**Soluble proteins in baker's yeast lacking Hsf1, Msn2 and Msn4 versus wild type at 25 °C**

At normal growth temperature, wild-type Saccharomyces cerevisiae was compared with a strain deleted for the stress transcription factors Msn2 and Msn4 and depleted of the essential heat shock factor Hsf1. The soluble supernatant remaining after ultracentrifugation of lysates was analysed.

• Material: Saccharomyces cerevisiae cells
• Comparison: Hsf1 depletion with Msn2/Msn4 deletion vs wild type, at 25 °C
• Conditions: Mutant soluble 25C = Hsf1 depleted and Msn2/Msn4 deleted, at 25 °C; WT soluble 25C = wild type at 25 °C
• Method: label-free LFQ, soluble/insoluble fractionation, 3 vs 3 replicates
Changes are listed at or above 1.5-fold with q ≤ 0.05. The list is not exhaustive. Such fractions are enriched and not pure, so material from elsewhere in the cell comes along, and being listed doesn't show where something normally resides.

Of 2621 proteins tested, 4 were higher and 26 lower in “Mutant soluble 25C” than in “WT soluble 25C”.

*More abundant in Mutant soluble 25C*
ADE17 (Bifunctional purine biosynthesis protein ADE17): 8.5x, 3/3 agree; TSL1 (Trehalose synthase complex regulatory subunit TSL1): 7.7x, 2/2 agree; IMD2 (Inosine-5'-monophosphate dehydrogenase 2): 3.6x, 3/3 agree; YLL056C (Uncharacterized protein YLL056C): 1.9x, 3/3 agree.

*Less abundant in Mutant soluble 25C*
GPH1 (Glycogen phosphorylase): 250x, 3/3 agree; RTC3 (Restriction of telomere capping protein 3): 45x, 3/3 agree; TFS1 (Carboxypeptidase Y inhibitor): 21x, 2/2 agree; GAD1 (Glutamate decarboxylase): 15x, 3/3 agree; YMR196W (Uncharacterized protein YMR196W): 12x, 2/2 agree; PGM2 (Phosphoglucomutase 2): 8x, 3/3 agree; AIM17 (Probable oxidoreductase AIM17): 7x, 3/3 agree; SLH1 (RQC trigger complex helicase SLH1): 5.5x, 2/2 agree; GLK1 (Glucokinase-1): 4.1x, 3/3 agree; PNC1 (Nicotinamidase): 4.1x, 3/3 agree; HXK1 (Hexokinase-1): 3.8x, 3/3 agree; CYB2 (L-lactate dehydrogenase (cytochrome)): 3.6x, 3/3 agree; TDH1 (Glyceraldehyde-3-phosphate dehydrogenase 1): 3.4x, 3/3 agree; EMI2 (Putative glucokinase-2): 3.4x, 3/3 agree; NTH1 (Cytosolic neutral trehalase): 3.1x, 3/3 agree; YGP1 (Protein YGP1): 2.9x, 3/3 agree; GOR1 (Glyoxylate reductase 1): 2.7x, 3/3 agree; TPS1 (Alpha,alpha-trehalose-phosphate synthase [UDP-forming] 56 kDa subunit): 2.7x, 3/3 agree; PRX1 (Peroxiredoxin PRX1, mitochondrial): 2.4x, 3/3 agree; YDL124W (NADPH-dependent alpha-keto amide reductase): 2.4x, 3/3 agree; TPS2 (Trehalose-phosphatase): 2.3x, 3/3 agree; APE1 (Vacuolar aminopeptidase 1): 2x, 3/3 agree; ALD4 (Potassium-activated aldehyde dehydrogenase, mitochondrial): 1.9x, 3/3 agree; EIS1 (Eisosome protein 1): 1.8x, 3/3 agree; DBP2 (ATP-dependent RNA helicase DBP2): 1.7x, 3/3 agree.
YMR315W (Uncharacterized protein YMR315W): 1.6x, 3/3 agree.

Many proteins lower in the mutant are stress-regulated carbohydrate enzymes: glycogen phosphorylase GPH1, PGM2, glucokinase GLK1, hexokinase HXK1 and the trehalose enzymes TPS1, TPS2 and NTH1. RTC3, TFS1 and GAD1 are also lower, pointing to the basal activity of Msn2/Msn4 at 25 °C.